# Ptges3l, Prostaglandin E synthase 3 like, Rattus norvegicus

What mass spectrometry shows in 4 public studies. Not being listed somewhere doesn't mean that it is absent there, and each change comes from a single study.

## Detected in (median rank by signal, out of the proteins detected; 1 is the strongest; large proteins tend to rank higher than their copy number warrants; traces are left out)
* heart; rank 3200 of 5500 (2 studies, 2800 to 3600)
* cardiomyocytes; rank 3700 of 5500 (1 study)

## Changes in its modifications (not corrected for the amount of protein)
* S147 phosphorylation (M0R7Z4): differentiated rat L6 myotubes | hyperosmotic stress vs untreated | 1.6-fold lower (n=3)